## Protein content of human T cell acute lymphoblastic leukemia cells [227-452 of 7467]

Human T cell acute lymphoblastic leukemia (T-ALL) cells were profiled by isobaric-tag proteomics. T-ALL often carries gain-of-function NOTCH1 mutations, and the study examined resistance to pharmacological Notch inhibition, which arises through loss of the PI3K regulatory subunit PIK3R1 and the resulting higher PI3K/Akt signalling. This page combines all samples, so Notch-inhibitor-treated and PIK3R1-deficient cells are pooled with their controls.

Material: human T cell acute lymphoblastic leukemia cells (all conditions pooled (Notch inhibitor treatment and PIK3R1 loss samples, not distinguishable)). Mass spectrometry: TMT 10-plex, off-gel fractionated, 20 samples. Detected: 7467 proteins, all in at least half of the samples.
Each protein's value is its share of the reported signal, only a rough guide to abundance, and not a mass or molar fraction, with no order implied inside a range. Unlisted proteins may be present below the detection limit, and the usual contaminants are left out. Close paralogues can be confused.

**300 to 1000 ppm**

- ACAT1
- ADH5
- AHCY
- AKR1A1
- ALDH9A1
- ANP32A
- ANXA2
- APEX1
- ARHGDIB
- ATAD3A
- ATP5F1C
- ATP5IF1
- BCAP31
- BTF3
- CAD
- CAPRIN1
- CAPZB
- CBX3
- CBX5
- CCAR2
- CDC37
- CDK1
- CENPF
- CHCHD3
- CKAP5
- CLIC1
- CLTA
- COPA
- CPSF6
- CSDE1
- CSE1L
- CTPS1
- DCTN1
- DCTN2
- DDX1
- DDX21
- DDX3X
- DEK
- DIAPH1
- DLD
- DNAJA1
- DNAJB1
- DNAJC7
- DNM2
- DNMT1
- DOCK2
- DPYSL2
- ECHS1
- EFTUD2
- EIF1AX
- EIF3CL
- EIF4A3
- EIF4B
- EIF5B
- ELAVL1
- ERP29
- FABP5
- FASN
- FBL
- FKBP3
- FLNB
- FSCN1
- FUBP1
- GANAB
- GAR1
- GARS1
- GART
- GCN1
- GIMAP4
- GLO1
- GLOD4
- GLRX3
- GLUD1
- GMPS
- GOT2
- GSPT1
- GTF2I
- H1-10
- H1-2
- H2AC20
- H2AC25
- H2BC18
- HDAC1
- HK1
- HMGA1
- HMGB1
- HMGN2
- HNRNPDL
- HNRNPUL1
- HNRNPUL2
- HP1BP3
- HTATSF1
- IARS1
- IDH1
- ILF2
- IQGAP1
- IQGAP2
- KARS1
- KHDRBS1
- KIF11
- KIF2C
- KIF5B
- KPNB1
- KTN1
- LARS1
- LBR
- LMAN1
- LMNB2
- LRRC59
- LTA4H
- LUC7L2
- MACROH2A1
- MAGOH
- MAPRE1
- MCM4
- MCM5
- MME
- MTA2
- MTHFD1
- MYO18A
- NAA15
- NAP1L4
- NNT
- NOLC1
- NOP58
- NPEPPS
- NUCKS1
- NUP93
- OLA1
- PAK2
- PCBP1
- PDCD6IP
- PDHA1
- PDIA6
- PFDN2
- PGAM1
- PGD
- PLIN3
- PNN
- PPIB
- PPM1G
- PPP2R1A
- PRDX2
- PRPF19
- PRRC2C
- PSMA1
- PSMA3
- PSMA4
- PSMC3
- PSMD11
- RAB10
- RAB7A
- RAD50
- RALY
- RANBP1
- RARS1
- RBM8A
- RCC2
- RHOA
- RPL11
- RPL13A
- RPL14
- RPL18A
- RPL21
- RPL23
- RPL27
- RPL28
- RPL34
- RPL36A
- RPL37
- RPL5
- RPL9
- RPS12
- RPS13
- RPS16
- RPS25
- RPS7
- RPS8
- RSL1D1
- RUVBL1
- RUVBL2
- SAP18
- SART1
- SCP2
- SDHA
- SEC31A
- SEPTIN2
- SEPTIN6
- SF3A3
- SF3B1
- SHMT2
- SMARCA4
- SMARCC1
- SNRPD3
- SNRPN
- SOD2
- SRP68
- SRP72
- SRRT
- SRSF1
- SRSF4
- STRAP
- SUMO3
- TAF15
- TAGLN2
- TARS1
- TCOF1
- TFAM
- TMPO
- TOMM70
- TPM4
- TPX2
- TXNDC5
- U2AF2
- UBA6
- UBTF
- UGP2
- UHRF1
- USO1
- USP5
- VBP1
- VDAC3
- YWHAG
- YWHAQ
- YWHAZ
- ZAP70